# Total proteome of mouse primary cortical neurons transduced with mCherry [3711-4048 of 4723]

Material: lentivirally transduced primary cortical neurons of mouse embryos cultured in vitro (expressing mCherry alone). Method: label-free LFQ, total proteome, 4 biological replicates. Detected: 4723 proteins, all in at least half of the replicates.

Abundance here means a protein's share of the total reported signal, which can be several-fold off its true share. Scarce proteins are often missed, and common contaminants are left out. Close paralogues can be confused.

| symbol | protein id | name | amount (ppm) |
| --- | --- | --- | --- |
| Mettl16 | Q9CQG2 | RNA N(6)-adenosine-methyltransferase METTL16 | 11 |
| Cdk4 | P30285 | Cyclin-dependent kinase 4 | 11 |
| Lrp4 | Q8VI56 | Low-density lipoprotein receptor-related protein 4 | 11 |
| Wfs1 | P56695 | Wolframin | 11 |
| Ntng2 | Q8R4F1 | Netrin-G2 | 11 |
| Srp19 | G5E8T3 | Signal recognition particle 19 kDa protein | 11 |
| Hecw2 | Q6I6G8 | E3 ubiquitin-protein ligase HECW2 | 11 |
| Exosc2 | Q8VBV3 | Exosome complex component RRP4 | 11 |
| Wdr3 | Q8BHB4 | WD repeat-containing protein 3 | 11 |
| Lrrc57 | Q9D1G5 | Leucine-rich repeat-containing protein 57 | 11 |
| Anxa2 | P07356 | Annexin A2 | 11 |
| Snf8 | Q9CZ28 | Vacuolar-sorting protein SNF8 | 11 |
| Ints6 | Q6PCM2 | Integrator complex subunit 6 | 11 |
| Mtss1 | Q8R1S4 | Protein MTSS 1 | 11 |
| Dcaf5 | Q80T85 | DDB1- and CUL4-associated factor 5 | 11 |
| Swi5 | Q8K3D3 | DNA repair protein SWI5 homolog | 11 |
| Sdc4 | O35988 | Syndecan-4 | 11 |
| Dpp8 | Q80YA7 | Dipeptidyl peptidase 8 | 11 |
| Znrf2 | Q71FD5 | E3 ubiquitin-protein ligase ZNRF2 | 11 |
| Fjx1 | Q8BQB4 | Four-jointed box protein 1 | 11 |
| Pgm2 | Q7TSV4 | Phosphopentomutase | 11 |
| Cnot3 | Q8K0V4 | CCR4-NOT transcription complex subunit 3 | 11 |
| Erlin1 | Q91X78 | Erlin-1 | 11 |
| Isoc2a | P85094 | Isochorismatase domain-containing protein 2A | 11 |
| Ctsf | Q9R013 | Cathepsin F | 11 |
| Wdr91 | Q7TMQ7 | WD repeat-containing protein 91 | 11 |
| Gtf3c5 | Q8R2T8 | General transcription factor 3C polypeptide 5 | 11 |
| Flad1 | Q8R123 | FAD synthase | 11 |
| Mrps12 | O35680 | Small ribosomal subunit protein uS12m | 11 |
| Tbcc | Q8VCN9 | Tubulin-specific chaperone C | 11 |
| Parva | Q9EPC1 | Alpha-parvin | 11 |
| Snta1 | Q61234 | Alpha-1-syntrophin | 11 |
| Hgh1 | Q8C3I8 | Protein HGH1 homolog | 11 |
| Dr1 | Q91WV0 | Protein Dr1 | 11 |
| Atg5 | Q99J83 | Autophagy protein 5 | 11 |
| Carmil3 | Q3UFQ8 | Capping protein, Arp2/3 and myosin-I linker protein 3 | 11 |
| Iws1 | Q8C1D8 | Protein IWS1 homolog | 11 |
| Ip6k1 | Q6PD10 | Inositol hexakisphosphate kinase 1 | 11 |
| Myo1c | Q9WTI7 | Unconventional myosin-Ic | 11 |
| Fhip1b | Q3U2I3 | FHF complex subunit HOOK-interacting protein 1B | 11 |
| Mboat7 | Q8CHK3 | Membrane-bound acylglycerophosphatidylinositol O-acyltransferase MBOAT7 | 11 |
| Grm3 | Q9QYS2 | Metabotropic glutamate receptor 3 | 11 |
| Pfdn4 | Q3UWL8 | Prefoldin subunit 4 | 11 |
| Arfip1 | G5E8V9 | Arfaptin-1 | 11 |
| Setd7 | Q8VHL1 | Histone-lysine N-methyltransferase SETD7 | 11 |
| Zmynd11 | Q8R5C8 | Zinc finger MYND domain-containing protein 11 | 11 |
| Spryd7 | Q3TFQ1 | SPRY domain-containing protein 7 | 11 |
| Rdh13 | Q8CEE7 | Retinol dehydrogenase 13 | 11 |
| Vps37c | Q8R105 | Vacuolar protein sorting-associated protein 37C | 11 |
| Arfgap2 | Q99K28 | ADP-ribosylation factor GTPase-activating protein 2 | 11 |
| Arhgap12 | Q8C0D4 | Rho GTPase-activating protein 12 | 11 |
| Ppil3 | Q9D6L8 | Peptidyl-prolyl cis-trans isomerase-like 3 | 11 |
| Vkorc1l1 | Q6TEK5 | Vitamin K epoxide reductase complex subunit 1-like protein 1 | 11 |
| Aasdhppt | Q9CQF6 | L-aminoadipate-semialdehyde dehydrogenase-phosphopantetheinyl transferase | 11 |
| Pla2g7 | Q60963 | Platelet-activating factor acetylhydrolase | 11 |
| Mrpl35 | Q9CQL6 | Large ribosomal subunit protein bL35m | 11 |
| Cand2 | Q6ZQ73 | Cullin-associated NEDD8-dissociated protein 2 | 11 |
| Cog3 | Q8CI04 | Conserved oligomeric Golgi complex subunit 3 | 11 |
| Bacc1 | Q9DCT6 | BPTF-associated chromatin complex component 1 | 11 |
| Ddx54 | Q8K4L0 | ATP-dependent RNA helicase DDX54 | 11 |
| Gpc5 | Q8CAL5 | Glypican-5 | 11 |
| Tnks1bp1 | P58871 | 182 kDa tankyrase-1-binding protein | 11 |
| Aamp | Q3TJ22 | Angio-associated migratory cell protein | 11 |
| Ncbp2 | Q9CQ49 | Nuclear cap-binding protein subunit 2 | 11 |
| Noc3l | Q8VI84 | Nucleolar complex protein 3 homolog | 11 |
| Armh3 | Q6PD19 | Armadillo-like helical domain-containing protein 3 | 11 |
| Rit2 | P70425 | GTP-binding protein Rit2 | 11 |
| Ksr1 | Q61097 | Kinase suppressor of Ras 1 | 11 |
| Med17 | Q8VCD5 | Mediator of RNA polymerase II transcription subunit 17 | 11 |
| Cst3 | P21460 | Cystatin-C | 11 |
| Slk | O54988 | STE20-like serine/threonine-protein kinase | 11 |
| Kcnab2 | P62482 | Voltage-gated potassium channel subunit beta-2 | 11 |
| Rida | P52760 | 2-iminobutanoate/2-iminopropanoate deaminase | 11 |
| Mapk7 | Q9WVS8 | Mitogen-activated protein kinase 7 | 11 |
| Selenof | Q9ERR7 | Selenoprotein F | 11 |
| Eef1akmt2 | Q9D853 | EEF1A lysine methyltransferase 2 | 11 |
| Samd4b | Q80XS6 | Protein Smaug homolog 2 | 11 |
| Magi1 | Q6RHR9 | Membrane-associated guanylate kinase, WW and PDZ domain-containing protein 1 | 11 |
| Aida | Q8C4Q6 | Axin interactor, dorsalization-associated protein | 11 |
| Arhgap29 | Q8CGF1 | Rho GTPase-activating protein 29 | 11 |
| Fbxl18 | F8VQK6 | F-box and leucine-rich repeat protein 18 | 11 |
| Chgb | P16014 | Secretogranin-1 | 11 |
| Ak2 | Q9WTP6 | Adenylate kinase 2, mitochondrial | 10 |
| Stxbp6 | Q8R3T5 | Syntaxin-binding protein 6 | 10 |
| Gtf2e2 | Q9D902 | General transcription factor IIE subunit 2 | 10 |
| Ldb2 | O55203 | LIM domain-binding protein 2 | 10 |
| Snx17 | Q8BVL3 | Sorting nexin-17 | 10 |
| Sec11c | Q9D8V7 | Signal peptidase complex catalytic subunit SEC11C | 10 |
| Hddc3 | Q9D114 | Guanosine-3',5'-bis(diphosphate) 3'-pyrophosphohydrolase MESH1 | 10 |
| Pianp | Q6P1B3 | PILR alpha-associated neural protein | 10 |
| Pcdh9 | F8VPK8 | Protocadherin 9 | 10 |
| Pcbp4 | P57724 | Poly(rC)-binding protein 4 | 10 |
| Lgi2 | Q8K4Z0 | Leucine-rich repeat LGI family member 2 | 10 |
| Pcdh10 | Q925I8 | OL-protocadherin isoform | 10 |
| Appl2 | Q8K3G9 | DCC-interacting protein 13-beta | 10 |
| Gclc | P97494 | Glutamate--cysteine ligase catalytic subunit | 10 |
| Gpx1 | P11352 | Glutathione peroxidase 1 | 10 |
| Ctsa | P16675 | Lysosomal protective protein | 10 |
| Ggh | Q9Z0L8 | Gamma-glutamyl hydrolase | 10 |
| Yars2 | Q8BYL4 | Tyrosine--tRNA ligase, mitochondrial | 10 |
| Tp53rkb | Q99PW4 | EKC/KEOPS complex subunit Tp53rkb | 10 |
| Robo2 | Q7TPD3 | Roundabout homolog 2 | 10 |
| Sco2 | Q8VCL2 | Protein SCO2 homolog, mitochondrial | 10 |
| Limch1 | Q3UH68 | LIM and calponin homology domains-containing protein 1 | 10 |
| Mlycd | Q99J39 | Malonyl-CoA decarboxylase, mitochondrial | 10 |
| Lamtor2 | Q9JHS3 | Ragulator complex protein LAMTOR2 | 10 |
| Phf3 | B2RQG2 | PHD finger protein 3 | 10 |
| Sec23b | Q9D662 | Protein transport protein Sec23B | 10 |
| Lman2l | P59481 | VIP36-like protein | 10 |
| P4ha1 | Q60715 | Prolyl 4-hydroxylase subunit alpha-1 | 10 |
| Hikeshi | Q9DD02 | Protein Hikeshi | 10 |
| Arhgap21 | Q6DFV3 | Rho GTPase-activating protein 21 | 10 |
| Mrpl40 | Q9Z2Q5 | Large ribosomal subunit protein mL40 | 10 |
| Rbfox1 | Q9JJ43 | RNA binding protein fox-1 homolog 1 | 10 |
| Mtif2 | Q91YJ5 | Translation initiation factor IF-2, mitochondrial | 10 |
| Pofut2 | Q8VHI3 | GDP-fucose protein O-fucosyltransferase 2 | 10 |
| Igf2bp2 | Q5SF07 | Insulin-like growth factor 2 mRNA-binding protein 2 | 10 |
| Pigk | Q9CXY9 | GPI-anchor transamidase | 10 |
| Cebpz | P53569 | CCAAT/enhancer-binding protein zeta | 10 |
| Cog1 | Q9Z160 | Conserved oligomeric Golgi complex subunit 1 | 10 |
| Pno1 | Q9CPS7 | RNA-binding protein PNO1 | 10 |
| Polb | Q8K409 | DNA polymerase beta | 10 |
| Atrn | Q9WU60 | Attractin | 10 |
| Tspyl4 | Q8VD63 | Testis-specific Y-encoded-like protein 4 | 10 |
| Ints11 | Q9CWS4 | Integrator complex subunit 11 | 10 |
| Foxk1 | P42128 | Forkhead box protein K1 | 10 |
| Rab30 | Q923S9 | Ras-related protein Rab-30 | 10 |
| Fam114a2 | Q8VE88 | Protein FAM114A2 | 10 |
| Drap1 | Q9D6N5 | Dr1-associated corepressor | 10 |
| Fbxl19 | Q6PB97 | F-box/LRR-repeat protein 19 | 10 |
| Bmi1 | P25916 | Polycomb complex protein BMI-1 | 10 |
| Ddx51 | Q6P9R1 | ATP-dependent RNA helicase DDX51 | 10 |
| N4bp3 | Q8C7U1 | NEDD4-binding protein 3 | 10 |
| Dnajb12 | Q9QYI4 | DnaJ homolog subfamily B member 12 | 10 |
| Gigyf2 | Q6Y7W8 | GRB10-interacting GYF protein 2 | 10 |
| Get1 | Q8K0D7 | Guided entry of tail-anchored proteins factor 1 | 10 |
| Commd10 | Q8JZY2 | COMM domain-containing protein 10 | 10 |
| Rfc3 | Q8R323 | Replication factor C subunit 3 | 10 |
| Rpp30 | O88796 | Ribonuclease P protein subunit p30 | 10 |
| Fam3c | Q91VU0 | Protein FAM3C | 10 |
| Vezf1 | Q5SXC4 | Vascular endothelial zinc finger 1 | 10 |
| Tbc1d10a | P58802 | TBC1 domain family member 10A | 9.9 |
| Iqgap2 | Q3UQ44 | Ras GTPase-activating-like protein IQGAP2 | 9.9 |
| Tfcp2 | Q9ERA0 | Alpha-globin transcription factor CP2 | 9.9 |
| Cul9 | Q80TT8 | Cullin-9 | 9.9 |
| Rab24 | P35290 | Ras-related protein Rab-24 | 9.9 |
| Wdr81 | Q5ND34 | WD repeat-containing protein 81 | 9.9 |
| Mrtfb | P59759 | Myocardin-related transcription factor B | 9.9 |
| Braf | P28028 | Serine/threonine-protein kinase B-raf | 9.9 |
| Habp4 | Q9JKS5 | Intracellular hyaluronan-binding protein 4 | 9.9 |
| Urod | P70697 | Uroporphyrinogen decarboxylase | 9.9 |
| Bms1 | Q6PGF5 | BMS1 homolog, ribosome assembly protein (Yeast) | 9.9 |
| Skic2 | Q6NZR5 | Superkiller complex protein 2 | 9.8 |
| Faap100 | A2ACJ2 | Fanconi anemia core complex-associated protein 100 | 9.8 |
| Cacna1b | O55017 | Voltage-dependent N-type calcium channel subunit alpha-1B | 9.8 |
| Clns1a | Q61189 | Methylosome subunit pICln | 9.8 |
| Gosr2 | O35166 | Golgi SNAP receptor complex member 2 | 9.8 |
| Lyplal1 | Q3UFF7 | Lysophospholipase-like protein 1 | 9.8 |
| Ccdc184 | Q8BMK5 | Coiled-coil domain-containing protein 184 | 9.8 |
| Arl6ip1 | Q9JKW0 | ADP-ribosylation factor-like protein 6-interacting protein 1 | 9.8 |
| Rpa3 | Q9CQ71 | Replication protein A 14 kDa subunit | 9.8 |
| Vps4b | P46467 | Vacuolar protein sorting-associated protein 4B | 9.8 |
| D1Pas1 | P16381 | Putative ATP-dependent RNA helicase Pl10 | 9.7 |
| Ube2q1 | Q7TSS2 | Ubiquitin-conjugating enzyme E2 Q1 | 9.7 |
| Fam124a | D3Z5V4 | Family with sequence similarity 124, member A | 9.7 |
| Asap2 | Q7SIG6 | Arf-GAP with SH3 domain, ANK repeat and PH domain-containing protein 2 | 9.7 |
| Hacd2 | Q9D3B1 | Very-long-chain (3R)-3-hydroxyacyl-CoA dehydratase 2 | 9.7 |
| Grm7 | Q68ED2 | Metabotropic glutamate receptor 7 | 9.7 |
| Pgs1 | Q8BHF7 | CDP-diacylglycerol--glycerol-3-phosphate 3-phosphatidyltransferase, mitochondrial | 9.7 |
| Uxs1 | Q91XL3 | UDP-glucuronic acid decarboxylase 1 | 9.7 |
| Slc9a6 | A1L3P4 | Sodium/hydrogen exchanger 6 | 9.7 |
| Commd7 | Q8BG94 | COMM domain-containing protein 7 | 9.7 |
| Mpp3 | O88910 | MAGUK p55 subfamily member 3 | 9.7 |
| Ociad2 | Q9D8W7 | OCIA domain-containing protein 2 | 9.6 |
| Acbd5 | Q5XG73 | Acyl-CoA-binding domain-containing protein 5 | 9.6 |
| Pdcl | Q9DBX2 | Phosducin-like protein | 9.6 |
| Commd4 | Q9CQ02 | COMM domain-containing protein 4 | 9.6 |
| Foxg1 | Q60987 | Forkhead box protein G1 | 9.6 |
| Gpcpd1 | Q8C0L9 | Glycerophosphocholine phosphodiesterase GPCPD1 | 9.6 |
| Cfdp1 | O88271 | Craniofacial development protein 1 | 9.5 |
| Colgalt1 | Q8K297 | Procollagen galactosyltransferase 1 | 9.5 |
| Kif11 | Q6P9P6 | Kinesin-like protein KIF11 | 9.5 |
| Gnpat | P98192 | Dihydroxyacetone phosphate acyltransferase | 9.5 |
| Fam20b | Q8VCS3 | Glycosaminoglycan xylosylkinase | 9.5 |
| Stk32c | Q8QZV4 | Serine/threonine-protein kinase 32C | 9.5 |
| Rhot2 | Q8JZN7 | Mitochondrial Rho GTPase 2 | 9.5 |
| Timm17b | Q9Z0V7 | Mitochondrial import inner membrane translocase subunit Tim17-B | 9.5 |
| Ddi2 | A2ADY9 | Protein DDI1 homolog 2 | 9.5 |
| Gtf3c2 | Q8BL74 | General transcription factor 3C polypeptide 2 | 9.5 |
| Arl5a | Q80ZU0 | ADP-ribosylation factor-like protein 5A | 9.5 |
| Arpc1b | Q9WV32 | Actin-related protein 2/3 complex subunit 1B | 9.5 |
| Hmga1 | P17095 | High mobility group protein HMG-I/HMG-Y | 9.5 |
| Celf3 | Q8CIN6 | CUGBP Elav-like family member 3 | 9.5 |
| Actb | E9Q5F4 | Actin, beta | 9.4 |
| Comtd1 | Q8BIG7 | Catechol O-methyltransferase domain-containing protein 1 | 9.4 |
| Mmab | Q9D273 | Corrinoid adenosyltransferase MMAB | 9.4 |
| Zer1 | Q80ZJ6 | Protein zer-1 homolog | 9.4 |
| Tgfbrap1 | Q3UR70 | Transforming growth factor-beta receptor-associated protein 1 | 9.4 |
| Rcor2 | Q8C796 | REST corepressor 2 | 9.4 |
| Aldob | Q91Y97 | Fructose-bisphosphate aldolase B | 9.4 |
| Kctd4 | Q9D7X1 | BTB/POZ domain-containing protein KCTD4 | 9.4 |
| Pold1 | P52431 | DNA polymerase delta catalytic subunit | 9.4 |
| Kif3c | O35066 | Kinesin-like protein KIF3C | 9.4 |
| Med23 | Q80YQ2 | Mediator of RNA polymerase II transcription subunit 23 | 9.3 |
| Golt1b | Q9CR60 | Vesicle transport protein GOT1B | 9.3 |
| Vmp1 | Q99KU0 | Vacuole membrane protein 1 | 9.3 |
| Ap3s2 | Q8BSZ2 | AP-3 complex subunit sigma-2 | 9.3 |
| Dlgap2 | Q8BJ42 | Disks large-associated protein 2 | 9.3 |
| Samhd1 | Q60710 | Deoxynucleoside triphosphate triphosphohydrolase SAMHD1 | 9.3 |
| Cd99l2 | Q8BIF0 | CD99 antigen-like protein 2 | 9.3 |
| Q8C3W1 | Q8C3W1 | Uncharacterized protein C1orf198 homolog | 9.3 |
| Lrrc8a | Q80WG5 | Volume-regulated anion channel subunit LRRC8A | 9.3 |
| Noc2l | Q9WV70 | Nucleolar complex protein 2 homolog | 9.2 |
| Cog6 | Q8R3I3 | Conserved oligomeric Golgi complex subunit 6 | 9.2 |
| Wiz | O88286 | Protein Wiz | 9.2 |
| Pcdh19 | Q80TF3 | Protocadherin-19 | 9.2 |
| Cuedc1 | Q8R3V6 | CUE domain-containing protein 1 | 9.2 |
| Tbc1d9b | Q5SVR0 | TBC1 domain family member 9B | 9.2 |
| Rab22a | P35285 | Ras-related protein Rab-22A | 9.2 |
| Kdm5b | Q80Y84 | Lysine-specific demethylase 5B | 9.2 |
| mt-Nd2 | P03893 | NADH-ubiquinone oxidoreductase chain 2 | 9.1 |
| Elp4 | Q9ER73 | Elongator complex protein 4 | 9.1 |
| Synj2bp | Q9D6K5 | Synaptojanin-2-binding protein | 9.1 |
| Elp5 | Q99L85 | Elongator complex protein 5 | 9.1 |
| Romo1 | P60603 | Reactive oxygen species modulator 1 | 9.1 |
| Adgrg1 | Q8K209 | Adhesion G-protein coupled receptor G1 | 9.1 |
| Atg101 | Q9D8Z6 | Autophagy-related protein 101 | 9.1 |
| Spg21 | Q9CQC8 | Maspardin | 9.1 |
| Pik3cb | Q8BTI9 | Phosphatidylinositol 4,5-bisphosphate 3-kinase catalytic subunit beta isoform | 9.1 |
| Pcdh17 | E9PXF0 | Protocadherin 17 | 9 |
| Tmem214 | Q8BM55 | Transmembrane protein 214 | 9 |
| Ptma | P26350 | Prothymosin alpha | 9 |
| Inpp1 | P49442 | Inositol polyphosphate 1-phosphatase | 9 |
| Ep400 | Q8CHI8 | E1A-binding protein p400 | 9 |
| Taf6l | Q8R2K4 | TAF6-like RNA polymerase II p300/CBP-associated factor-associated factor 65 kDa subunit 6L | 9 |
| Nacc1 | Q7TSZ8 | Nucleus accumbens-associated protein 1 | 9 |
| Urb1 | Q571H0 | Nucleolar pre-ribosomal-associated protein 1 | 9 |
| Isca2 | Q9DCB8 | Iron-sulfur cluster assembly 2 homolog, mitochondrial | 8.9 |
| Nrp2 | O35375 | Neuropilin-2 | 8.9 |
| Galc | P54818 | Galactocerebrosidase | 8.9 |
| Exd2 | Q8VEG4 | Exonuclease 3'-5' domain-containing protein 2 | 8.9 |
| Cog2 | Q921L5 | Conserved oligomeric Golgi complex subunit 2 | 8.9 |
| Thra | P63058 | Thyroid hormone receptor alpha | 8.9 |
| Dpp9 | Q8BVG4 | Dipeptidyl peptidase 9 | 8.9 |
| Glipr2 | Q9CYL5 | Golgi-associated plant pathogenesis-related protein 1 | 8.9 |
| Cxcl14 | Q9WUQ5 | C-X-C motif chemokine 14 | 8.9 |
| Magee1 | Q6PCZ4 | Melanoma-associated antigen E1 | 8.9 |
| Gja1 | P23242 | Gap junction alpha-1 protein | 8.8 |
| Arfgap3 | Q9D8S3 | ADP-ribosylation factor GTPase-activating protein 3 | 8.8 |
| Tspan7 | Q62283 | Tetraspanin-7 | 8.8 |
| Tax1bp1 | Q3UKC1 | Tax1-binding protein 1 homolog | 8.8 |
| Ctsl | P06797 | Procathepsin L | 8.8 |
| Slc35b2 | Q91ZN5 | Adenosine 3'-phospho 5'-phosphosulfate transporter 1 | 8.8 |
| Dpys | Q9EQF5 | Dihydropyrimidinase | 8.8 |
| Ubr1 | O70481 | E3 ubiquitin-protein ligase UBR1 | 8.8 |
| Gss | P51855 | Glutathione synthetase | 8.8 |
| Lysmd1 | Q9D0E3 | LysM and putative peptidoglycan-binding domain-containing protein 1 | 8.8 |
| Panx1 | Q9JIP4 | Pannexin-1 | 8.8 |
| Znf330 | Q922H9 | Zinc finger protein 330 | 8.8 |
| Omg | Q63912 | Oligodendrocyte-myelin glycoprotein | 8.7 |
| Gan | Q8CA72 | Gigaxonin | 8.7 |
| Txnrd2 | Q9JLT4 | Thioredoxin reductase 2, mitochondrial | 8.7 |
| Gsdme | Q9Z2D3 | Gasdermin-E | 8.7 |
| Commd5 | Q8R395 | COMM domain-containing protein 5 | 8.7 |
| Als2 | Q920R0 | Alsin | 8.7 |
| Rp2 | Q9EPK2 | Protein XRP2 | 8.7 |
| Ssh2 | Q5SW75 | Protein phosphatase Slingshot homolog 2 | 8.7 |
| Clcn4 | Q61418 | H(+)/Cl(-) exchange transporter 4 | 8.7 |
| Ptk7 | Q8BKG3 | Inactive tyrosine-protein kinase 7 | 8.7 |
| Sec24d | Q6NXL1 | SEC24 homolog D, COPII coat complex component | 8.7 |
| Stx8 | O88983 | Syntaxin-8 | 8.7 |
| Wdr54 | Q9R0D8 | WD repeat-containing protein 54 | 8.6 |
| Gtf2f2 | Q8R0A0 | General transcription factor IIF subunit 2 | 8.6 |
| Cdc27 | A2A6Q5 | Cell division cycle protein 27 homolog | 8.6 |
| Rbsn | Q80Y56 | Rabenosyn-5 | 8.6 |
| Uck1 | P52623 | Uridine-cytidine kinase 1 | 8.6 |
| Pde4d | Q01063 | 3',5'-cyclic-AMP phosphodiesterase 4D | 8.6 |
| Custos | Q3UY34 | Protein CUSTOS | 8.6 |
| Chkb | O55229 | Choline/ethanolamine kinase | 8.6 |
| Cept1 | Q8BGS7 | Choline/ethanolaminephosphotransferase 1 | 8.6 |
| Trappc14 | Q3UTZ3 | Trafficking protein particle complex subunit 14 | 8.6 |
| Gal3st3 | P61315 | Galactose-3-O-sulfotransferase 3 | 8.6 |
| Tmeff2 | Q9QYM9 | Tomoregulin-2 | 8.6 |
| Crebbp | P45481 | Histone lysine acetyltransferase CREBBP | 8.6 |
| Med16 | Q6PGF3 | Mediator of RNA polymerase II transcription subunit 16 | 8.5 |
| Bcl2l13 | P59017 | Bcl-2-like protein 13 | 8.5 |
| Znf532 | Q6NXK2 | Zinc finger protein 532 | 8.5 |
| Nhlrc2 | Q8BZW8 | NHL repeat-containing protein 2 | 8.5 |
| Ddx24 | Q9ESV0 | ATP-dependent RNA helicase DDX24 | 8.5 |
| Mospd2 | Q9CWP6 | Motile sperm domain-containing protein 2 | 8.5 |
| Mrpl32 | Q9DCI9 | Large ribosomal subunit protein bL32m | 8.5 |
| Ankrd13d | Q6PD24 | Ankyrin repeat domain-containing protein 13D | 8.5 |
| Nudcd1 | Q6PIP5 | NudC domain-containing protein 1 | 8.5 |
| Dhx32 | Q8BZS9 | Putative pre-mRNA-splicing factor ATP-dependent RNA helicase DHX32 | 8.5 |
| Rpap3 | Q9D706 | RNA polymerase II-associated protein 3 | 8.4 |
| Znf385a | Q8VD12 | Zinc finger protein 385A | 8.4 |
| Smdt1 | Q9DB10 | Essential MCU regulator, mitochondrial | 8.4 |
| Ptcd2 | Q8R3K3 | Pentatricopeptide repeat-containing protein 2, mitochondrial | 8.4 |
| Ercc3 | P49135 | General transcription and DNA repair factor IIH helicase/translocase subunit XPB | 8.3 |
| C1ql3 | Q9ESN4 | Complement C1q-like protein 3 | 8.3 |
| Tlk1/Tlk2 | Q8C0V0 | Serine/threonine-protein kinase tousled-like 1 | 8.3 |
| Stx17 | Q9D0I4 | Syntaxin-17 | 8.3 |
| Fahd1 | Q8R0F8 | Oxaloacetate tautomerase FAHD1, mitochondrial | 8.3 |
| Mtss2 | Q6P9S0 | Protein MTSS 2 | 8.3 |
| Agfg2 | Q80WC7 | Arf-GAP domain and FG repeat-containing protein 2 | 8.3 |
| Cdk2 | P97377 | Cyclin-dependent kinase 2 | 8.2 |
| Rassf2 | Q8BMS9 | Ras association domain-containing protein 2 | 8.2 |
| Enpp5 | Q9EQG7 | Ectonucleotide pyrophosphatase/phosphodiesterase family member 5 | 8.2 |
| Suz12 | Q80U70 | Polycomb protein Suz12 | 8.2 |
| Rimbp2 | Q80U40 | RIMS-binding protein 2 | 8.2 |
| Ppp4r1 | Q8K2V1 | Serine/threonine-protein phosphatase 4 regulatory subunit 1 | 8.2 |
| Coq8b | Q566J8 | Atypical kinase COQ8B, mitochondrial | 8.2 |
| Glmn | Q8BZM1 | Glomulin | 8.2 |
| Rmnd5a | Q80YQ8 | E3 ubiquitin-protein ligase RMND5A | 8.2 |
| Selenot | P62342 | Thioredoxin reductase-like selenoprotein T | 8.2 |
| Zfp362 | B1ASA5 | Zinc finger protein 362 | 8.2 |
| Lrrc49 | Q91YK0 | Leucine-rich repeat-containing protein 49 | 8.2 |
| Supt4h1a/Supt4h1b | P63271 | Transcription elongation factor SPT4-A | 8.1 |
| Coro2a | Q8C0P5 | Coronin-2A | 8.1 |
| Washc2 | Q6PGL7 | WASH complex subunit 2 | 8.1 |
| Zfp871 | Q80XN4 | Zinc finger protein 871 | 8.1 |
| Rspo3 | Q2TJ95 | R-spondin-3 | 8.1 |
| Clvs1 | Q9D4C9 | Clavesin-1 | 8.1 |
| Ptprg | Q05909 | Receptor-type tyrosine-protein phosphatase gamma | 8.1 |
| Ptdss1 | Q99LH2 | Phosphatidylserine synthase 1 | 8.1 |
| Grhpr | Q91Z53 | Glyoxylate reductase/hydroxypyruvate reductase | 8 |
| Pi4kb | Q8BKC8 | Phosphatidylinositol 4-kinase beta | 8 |
| Tsr2 | Q8C8T8 | Pre-rRNA-processing protein TSR2 homolog | 8 |
| Clstn3 | Q99JH7 | Calsyntenin-3 | 8 |
| Tubgcp2 | Q921G8 | Gamma-tubulin complex component 2 | 8 |
| Ppp2r2c | Q8BG02 | Serine/threonine-protein phosphatase 2A 55 kDa regulatory subunit B gamma isoform | 8 |
| Htra2 | Q9JIY5 | Serine protease HTRA2, mitochondrial | 8 |
| Zswim8 | Q3UHH1 | Zinc finger SWIM domain-containing protein 8 | 8 |
| Lsm5 | P62322 | U6 snRNA-associated Sm-like protein LSm5 | 8 |
| Rtn4rl2 | Q7M6Z0 | Reticulon-4 receptor-like 2 | 8 |
| Yif1b | Q9CX30 | Protein YIF1B | 8 |
| Specc1l | Q2KN98 | Cytospin-A | 7.9 |
| Dhx8 | A2A4P0 | ATP-dependent RNA helicase DHX8 | 7.9 |